Title: Proteome of migrasomes purified from human 786-O renal carcinoma cells [1-257 of 6446]

Migrasomes are vesicular organelles that form at the tips and branch points of retraction fibres left behind by migrating cells, and they can carry cargo out of the cell. They were collected here from 786-O clear-cell renal carcinoma cells grown on fibronectin. Cells and migrasomes were detached with trypsin, and the migrasomes were separated from cell bodies by differential centrifugation and then purified on an iodixanol (Optiprep) density gradient.

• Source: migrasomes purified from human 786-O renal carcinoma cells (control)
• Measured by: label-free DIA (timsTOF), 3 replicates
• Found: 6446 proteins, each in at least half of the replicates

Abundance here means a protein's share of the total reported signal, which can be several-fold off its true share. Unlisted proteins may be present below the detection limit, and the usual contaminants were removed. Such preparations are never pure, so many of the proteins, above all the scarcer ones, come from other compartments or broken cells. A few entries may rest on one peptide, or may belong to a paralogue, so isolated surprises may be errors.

1. Thrombospondin-1 (THBS1) — 0.66%
2. Actin, cytoplasmic 1 (ACTB) — 0.63%
3. Alpha-actinin-4 (ACTN4) — 0.63%
4. 14-3-3 protein zeta/delta (YWHAZ) — 0.59%
5. ATP synthase F(1) complex subunit gamma, mitochondrial (ATP5F1C) — 0.51%
6. Translocon-associated protein subunit delta (SSR4) — 0.48%
7. 60 kDa heat shock protein, mitochondrial (HSPD1) — 0.48%
8. Annexin A2 (ANXA2) — 0.44%
9. Calreticulin (CALR) — 0.41%
10. L-lactate dehydrogenase A chain (LDHA) — 0.4%
11. Actin, cytoplasmic 2 (ACTG1) — 0.39%
12. Glucosidase 2 subunit beta (PRKCSH) — 0.38%
13. Endoplasmic reticulum chaperone BiP (HSPA5) — 0.38%
14. Protein disulfide-isomerase A3 (PDIA3) — 0.38%
15. Heat shock protein HSP 90-beta (HSP90AB1) — 0.37%
16. CD166 antigen (ALCAM) — 0.37%
17. Glyceraldehyde-3-phosphate dehydrogenase (GAPDH) — 0.34%
18. Sodium/potassium-transporting ATPase subunit beta-3 (ATP1B3) — 0.34%
19. Tubulin beta chain (TUBB) — 0.34%
20. Histone H4 (H4C1) — 0.33%
21. Cytochrome c oxidase subunit 5B, mitochondrial (COX5B) — 0.33%
22. Histone H2A type 2-C (H2AC20/H2AC18) — 0.32%
23. Endoplasmin (HSP90B1) — 0.32%
24. Protein disulfide-isomerase (P4HB) — 0.3%
25. Serpin H1 (SERPINH1) — 0.3%
26. Myosin-9 (MYH9) — 0.29%
27. Dolichyl-diphosphooligosaccharide--protein glycosyltransferase subunit 1 (RPN1) — 0.29%
28. Cartilage-associated protein (CRTAP) — 0.29%
29. Cytochrome b-c1 complex subunit 6, mitochondrial (UQCRH) — 0.28%
30. Solute carrier family 2, facilitated glucose transporter member 1 (SLC2A1) — 0.28%
31. Elongation factor 2 (EEF2) — 0.27%
32. Alpha-enolase (ENO1) — 0.27%
33. Prosaposin (PSAP) — 0.26%
34. Reticulocalbin-1 (RCN1) — 0.26%
35. Pyruvate kinase PKM (PKM) — 0.26%
36. Adenylate kinase 2, mitochondrial (AK2) — 0.26%
37. Thymosin beta-4 (TMSB4X) — 0.25%
38. Mitochondrial 2-oxoglutarate/malate carrier protein (SLC25A11) — 0.25%
39. Heat shock protein HSP 90-alpha (HSP90AA1) — 0.24%
40. Thymosin beta-10 (TMSB10) — 0.23%
41. Moesin (MSN) — 0.23%
42. Chloride intracellular channel protein 4 (CLIC4) — 0.23%
43. Stomatin-like protein 2, mitochondrial (STOML2) — 0.22%
44. Cytochrome c oxidase subunit 4 isoform 1, mitochondrial (COX4I1) — 0.22%
45. Annexin A6 (ANXA6) — 0.22%
46. Transforming protein RhoA (RHOA) — 0.22%
47. GrpE protein homolog 1, mitochondrial (GRPEL1) — 0.22%
48. Nucleoside diphosphate kinase B (NME2) — 0.22%
49. ATP synthase F(0) complex subunit e, mitochondrial (ATP5ME) — 0.21%
50. Thioredoxin domain-containing protein 5 (TXNDC5) — 0.2%
51. Neutral alpha-glucosidase AB (GANAB) — 0.2%
52. Peptidyl-prolyl cis-trans isomerase A (PPIA) — 0.2%
53. Cofilin-1 (CFL1) — 0.19%
54. Fructose-bisphosphate aldolase A (ALDOA) — 0.19%
55. Guanine nucleotide-binding protein G(I)/G(S)/G(O) subunit gamma-12 (GNG12) — 0.19%
56. Procollagen-lysine,2-oxoglutarate 5-dioxygenase 2 (PLOD2) — 0.19%
57. Dolichyl-diphosphooligosaccharide--protein glycosyltransferase subunit 2 (RPN2) — 0.19%
58. HLA class I histocompatibility antigen, A alpha chain (HLA-A) — 0.19%
59. Integrin beta-1 (ITGB1) — 0.18%
60. Band 4.1-like protein 2 (EPB41L2) — 0.18%
61. Prostaglandin E synthase 3 (PTGES3) — 0.18%
62. Mannose-P-dolichol utilization defect 1 protein (MPDU1) — 0.18%
63. Importin subunit alpha-1 (KPNA2) — 0.18%
64. Glutamate dehydrogenase 1, mitochondrial (GLUD1) — 0.18%
65. Stress-70 protein, mitochondrial (HSPA9) — 0.17%
66. Protein disulfide-isomerase A6 (PDIA6) — 0.17%
67. 14-3-3 protein epsilon (YWHAE) — 0.17%
68. Histone H2A type 1-B/E (H2AC4/H2AC25/H2AC6) — 0.17%
69. Guanine nucleotide-binding protein G(i) subunit alpha-2 (GNAI2) — 0.17%
70. Amino acid transporter heavy chain SLC3A2 (SLC3A2) — 0.17%
71. Sodium/potassium-transporting ATPase subunit alpha-1 (ATP1A1) — 0.17%
72. 10 kDa heat shock protein, mitochondrial (HSPE1) — 0.16%
73. Elongation factor 1-alpha 2 (EEF1A2) — 0.16%
74. Integrin beta-3 (ITGB3) — 0.16%
75. Guanine nucleotide-binding protein G(s) subunit alpha isoforms XLas (GNAS) — 0.16%
76. Peroxiredoxin-6 (PRDX6) — 0.16%
77. Endoplasmic reticulum resident protein 29 (ERP29) — 0.16%
78. Protein transport protein Sec61 subunit alpha isoform 1 (SEC61A1) — 0.16%
79. Triosephosphate isomerase (TPI1) — 0.16%
80. Protein disulfide-isomerase A4 (PDIA4) — 0.16%
81. Glutaminase kidney isoform, mitochondrial (GLS) — 0.16%
82. CD59 glycoprotein (CD59) — 0.16%
83. Formin-like protein 2 (FMNL2) — 0.16%
84. Galectin-1 (LGALS1) — 0.15%
85. ATP synthase F(1) complex subunit beta, mitochondrial (ATP5F1B) — 0.15%
86. 3-hydroxyacyl-CoA dehydrogenase type-2 (HSD17B10) — 0.15%
87. Protein S100-A10 (S100A10) — 0.15%
88. Large ribosomal subunit protein uL13 (RPL13A) — 0.15%
89. Kinesin-like protein KIF23 (KIF23) — 0.15%
90. Tropomyosin alpha-4 chain (TPM4) — 0.15%
91. Tubulin beta-4A chain (TUBB4A) — 0.15%
92. Alpha-actinin-1 (ACTN1) — 0.15%
93. Vimentin (VIM) — 0.14%
94. ATP synthase F(0) complex subunit f, mitochondrial (ATP5MF) — 0.14%
95. Succinyl-CoA:3-ketoacid coenzyme A transferase 1, mitochondrial (OXCT1) — 0.14%
96. Catenin alpha-1 (CTNNA1) — 0.14%
97. Delta-1-pyrroline-5-carboxylate synthase (ALDH18A1) — 0.14%
98. Vinculin (VCL) — 0.14%
99. NADH dehydrogenase [ubiquinone] 1 alpha subcomplex subunit 8 (NDUFA8) — 0.14%
100. Annexin A5 (ANXA5) — 0.14%
101. Chloride intracellular channel protein 1 (CLIC1) — 0.14%
102. Dolichyl-diphosphooligosaccharide--protein glycosyltransferase 48 kDa subunit (DDOST) — 0.14%
103. Non-selective voltage-gated ion channel VDAC2 (VDAC2) — 0.14%
104. Macrophage migration inhibitory factor (MIF) — 0.14%
105. Eukaryotic translation initiation factor 2 subunit 3 (EIF2S3) — 0.14%
106. WD repeat-containing protein 1 (WDR1) — 0.14%
107. Costars family protein ABRACL (ABRACL) — 0.14%
108. Tropomyosin alpha-1 chain (TPM1) — 0.14%
109. Monocarboxylate transporter 1 (SLC16A1) — 0.14%
110. Annexin A1 (ANXA1) — 0.14%
111. Filamin-A (FLNA) — 0.14%
112. Isocitrate dehydrogenase [NADP], mitochondrial (IDH2) — 0.14%
113. Calnexin (CANX) — 0.13%
114. ATP synthase F(1) complex subunit alpha, mitochondrial (ATP5F1A) — 0.13%
115. Cytochrome c oxidase subunit 7A2, mitochondrial (COX7A2) — 0.13%
116. 14-3-3 protein theta (YWHAQ) — 0.13%
117. ATP synthase peripheral stalk subunit OSCP, mitochondrial (ATP5PO) — 0.13%
118. Tubulin alpha-1C chain (TUBA1C) — 0.13%
119. Epidermal growth factor receptor (EGFR) — 0.13%
120. Lipoamide acyltransferase component of branched-chain alpha-keto acid dehydrogenase complex, mitochondrial (DBT) — 0.13%
121. Keratin, type II cytoskeletal 8 (KRT8) — 0.12%
122. Ras-related protein Rab-2A (RAB2A) — 0.12%
123. Heat shock 70 kDa protein 1A (HSPA1A/HSPA1B) — 0.12%
124. Peptidyl-prolyl cis-trans isomerase B (PPIB) — 0.12%
125. T-complex protein 1 subunit delta (CCT4) — 0.12%
126. Ras-related protein Rap-1b (RAP1B) — 0.12%
127. Calumenin (CALU) — 0.12%
128. Phosphoglycerate kinase 1 (PGK1) — 0.12%
129. Basigin (BSG) — 0.12%
130. Cytochrome c (CYCS) — 0.12%
131. Plasma membrane calcium-transporting ATPase 4 (ATP2B4) — 0.12%
132. Large neutral amino acids transporter small subunit 1 (SLC7A5) — 0.12%
133. Brain acid soluble protein 1 (BASP1) — 0.11%
134. CD82 antigen (CD82) — 0.11%
135. Reticulon-4 (RTN4) — 0.11%
136. Sarcoplasmic/endoplasmic reticulum calcium ATPase 2 (ATP2A2) — 0.11%
137. Large ribosomal subunit protein mL53 (MRPL53) — 0.11%
138. Cathepsin D (CTSD) — 0.11%
139. Flotillin-1 (FLOT1) — 0.11%
140. Prohibitin-2 (PHB2) — 0.11%
141. Neutral amino acid transporter B(0) (SLC1A5) — 0.11%
142. Heterogeneous nuclear ribonucleoprotein A1 (HNRNPA1) — 0.11%
143. Small ribosomal subunit protein uS8 (RPS15A) — 0.11%
144. Leucine-rich PPR motif-containing protein, mitochondrial (LRPPRC) — 0.11%
145. Thioredoxin-dependent peroxide reductase, mitochondrial (PRDX3) — 0.11%
146. Hexokinase-1 (HK1) — 0.11%
147. DnaJ homolog subfamily B member 11 (DNAJB11) — 0.11%
148. Adenosylhomocysteinase (AHCY) — 0.11%
149. CD44 antigen (CD44) — 0.11%
150. Ras-related protein Rab-10 (RAB10) — 0.11%
151. Neuroblast differentiation-associated protein AHNAK (AHNAK) — 0.11%
152. ATP-dependent 6-phosphofructokinase, platelet type (PFKP) — 0.11%
153. Rho GDP-dissociation inhibitor 1 (ARHGDIA) — 0.11%
154. Syntenin-1 (SDCBP) — 0.11%
155. Prohibitin 1 (PHB1) — 0.11%
156. Elongation factor Tu, mitochondrial (TUFM) — 0.11%
157. NADH dehydrogenase [ubiquinone] 1 beta subcomplex subunit 6 (NDUFB6) — 0.11%
158. Phosphoglycerate mutase 1 (PGAM1) — 0.11%
159. Stress-induced-phosphoprotein 1 (STIP1) — 0.11%
160. Transcription factor A, mitochondrial (TFAM) — 0.11%
161. Profilin-1 (PFN1) — 0.11%
162. Thioredoxin (TXN) — 0.11%
163. Mesencephalic astrocyte-derived neurotrophic factor (MANF) — 0.11%
164. Acetyl-CoA acetyltransferase, mitochondrial (ACAT1) — 0.1%
165. Large ribosomal subunit protein mL37 (MRPL37) — 0.1%
166. ATP synthase peripheral stalk subunit b, mitochondrial (ATP5PB) — 0.1%
167. Vesicle-associated membrane protein-associated protein A (VAPA) — 0.1%
168. Integrin alpha-V (ITGAV) — 0.1%
169. T-complex protein 1 subunit gamma (CCT3) — 0.1%
170. ADP/ATP translocase 2 (SLC25A5) — 0.1%
171. Flotillin-2 (FLOT2) — 0.1%
172. Protein canopy homolog 3 (CNPY3) — 0.099%
173. 14-3-3 protein gamma (YWHAG) — 0.099%
174. Sideroflexin-1 (SFXN1) — 0.099%
175. Epoxide hydrolase 1 (EPHX1) — 0.099%
176. Malate dehydrogenase, cytoplasmic (MDH1) — 0.099%
177. Fatty acid synthase (FASN) — 0.099%
178. Transgelin-2 (TAGLN2) — 0.099%
179. Bifunctional purine biosynthesis protein ATIC (ATIC) — 0.099%
180. Non-selective voltage-gated ion channel VDAC1 (VDAC1) — 0.099%
181. DnaJ homolog subfamily A member 1 (DNAJA1) — 0.098%
182. Transforming growth factor-beta-induced protein ig-h3 (TGFBI) — 0.098%
183. NADH dehydrogenase [ubiquinone] 1 beta subcomplex subunit 10 (NDUFB10) — 0.098%
184. Trifunctional enzyme subunit alpha, mitochondrial (HADHA) — 0.098%
185. Coactosin-like protein (COTL1) — 0.098%
186. Transketolase (TKT) — 0.097%
187. Small ribosomal subunit protein eS1 (RPS3A) — 0.097%
188. Ezrin (EZR) — 0.096%
189. Ubiquitin carboxyl-terminal hydrolase 16 (USP16) — 0.096%
190. CAAX prenyl protease 1 homolog (ZMPSTE24) — 0.095%
191. tRNA methyltransferase 10 homolog C (TRMT10C) — 0.095%
192. Very long chain fatty acid elongase 1 (ELOVL1) — 0.095%
193. Beta-2-microglobulin (B2M) — 0.095%
194. Elongation factor 1-delta (EEF1D) — 0.094%
195. Peroxiredoxin-1 (PRDX1) — 0.094%
196. Protein transport protein Sec61 subunit gamma (SEC61G) — 0.094%
197. Succinate--CoA ligase [GDP-forming] subunit beta, mitochondrial (SUCLG2) — 0.094%
198. Rac GTPase-activating protein 1 (RACGAP1) — 0.093%
199. Unconventional myosin-Ib (MYO1B) — 0.093%
200. Prolyl 4-hydroxylase subunit alpha-1 (P4HA1) — 0.093%
201. Calcium-activated potassium channel subunit alpha-1 (KCNMA1) — 0.093%
202. Histone H3.1 (H3C1/H3-3A/H3-4/…) — 0.093%
203. Clathrin heavy chain 1 (CLTC) — 0.092%
204. Aldo-keto reductase family 1 member B1 (AKR1B1) — 0.091%
205. Estradiol 17-beta-dehydrogenase 11 (HSD17B11) — 0.091%
206. Translocation protein SEC62 (SEC62) — 0.091%
207. Large ribosomal subunit protein uL3 (RPL3) — 0.091%
208. Protein kinase C alpha type (PRKCA) — 0.09%
209. Eukaryotic translation initiation factor 6 (EIF6) — 0.09%
210. Dihydrolipoyl dehydrogenase, mitochondrial (DLD) — 0.09%
211. Small ribosomal subunit protein uS7 (RPS5) — 0.089%
212. Translocon-associated protein subunit alpha (SSR1) — 0.088%
213. DNA-directed RNA polymerase II subunit RPB4 (POLR2D) — 0.088%
214. Cell division control protein 42 homolog (CDC42) — 0.088%
215. Aspartate aminotransferase, mitochondrial (GOT2) — 0.087%
216. Protein canopy homolog 2 (CNPY2) — 0.087%
217. Non-selective voltage-gated ion channel VDAC3 (VDAC3) — 0.087%
218. UDP-glucose:glycoprotein glucosyltransferase 1 (UGGT1) — 0.087%
219. Glutamyl aminopeptidase (ENPEP) — 0.087%
220. NADH dehydrogenase [ubiquinone] flavoprotein 2, mitochondrial (NDUFV2) — 0.087%
221. 3-beta-hydroxysteroid-Delta(8),Delta(7)-isomerase (EBP) — 0.086%
222. Cytochrome b-c1 complex subunit 2, mitochondrial (UQCRC2) — 0.086%
223. Signal peptide peptidase (HM13) — 0.086%
224. STE20-like serine/threonine-protein kinase (SLK) — 0.086%
225. Importin subunit beta-1 (KPNB1) — 0.086%
226. Tubulin beta-6 chain (TUBB6) — 0.086%
227. Dolichyl-diphosphooligosaccharide--protein glycosyltransferase subunit STT3B (STT3B) — 0.086%
228. Very long chain fatty acid elongase 5 (ELOVL5) — 0.085%
229. Signal recognition particle receptor subunit beta (SRPRB) — 0.085%
230. Membrane-bound acylglycerophosphatidylinositol O-acyltransferase MBOAT7 (MBOAT7) — 0.085%
231. Heat shock cognate 71 kDa protein (HSPA8) — 0.085%
232. Prolyl 4-hydroxylase subunit alpha-2 (P4HA2) — 0.085%
233. Caveolin-1 (CAV1) — 0.085%
234. MICOS complex subunit MIC60 (IMMT) — 0.084%
235. Guanine nucleotide-binding protein G(i) subunit alpha-3 (GNAI3) — 0.084%
236. Bifunctional phosphoribosylaminoimidazole carboxylase/phosphoribosylaminoimidazole succinocarboxamide synthetase (PAICS) — 0.084%
237. Small ribosomal subunit protein eS12 (RPS12) — 0.083%
238. Peroxiredoxin-5, mitochondrial (PRDX5) — 0.083%
239. Myosin light polypeptide 6 (MYL6) — 0.083%
240. Malate dehydrogenase, mitochondrial (MDH2) — 0.083%
241. Cytochrome b-c1 complex subunit Rieske, mitochondrial (UQCRFS1) — 0.082%
242. Small ribosomal subunit protein uS3 (RPS3) — 0.082%
243. Aspartate aminotransferase, cytoplasmic (GOT1) — 0.082%
244. Complement component 1 Q subcomponent-binding protein, mitochondrial (C1QBP) — 0.082%
245. Transmembrane 9 superfamily member 3 (TM9SF3) — 0.081%
246. Cytochrome c oxidase copper chaperone (COX17) — 0.081%
247. Ras GTPase-activating-like protein IQGAP1 (IQGAP1) — 0.081%
248. Fascin (FSCN1) — 0.08%
249. Collagen alpha-3(VI) chain (COL6A3) — 0.08%
250. Sorting and assembly machinery component 50 homolog (SAMM50) — 0.08%
251. Large ribosomal subunit protein mL45 (MRPL45) — 0.078%
252. CD81 antigen (CD81) — 0.078%
253. Very-long-chain 3-oxoacyl-CoA reductase (HSD17B12) — 0.077%
254. Heterogeneous nuclear ribonucleoprotein U (HNRNPU) — 0.077%
255. Cyclin-dependent kinase 1 (CDK1) — 0.077%
256. Procollagen-lysine,2-oxoglutarate 5-dioxygenase 1 (PLOD1) — 0.077%
257. Mth938 domain-containing protein (AAMDC) — 0.077%

Thrombospondin-1, actin and alpha-actinin-4 lead the list. ER-lumen chaperones (BiP, calreticulin, protein disulfide-isomerases) and mitochondrial respiratory-chain subunits are also prominent, consistent with reports that migrasomes can take up ER-derived material and damaged mitochondria. Because serum-containing medium was used to stop the trypsin, some extracellular or serum-derived proteins may come from the isolation rather than from the migrasomes themselves.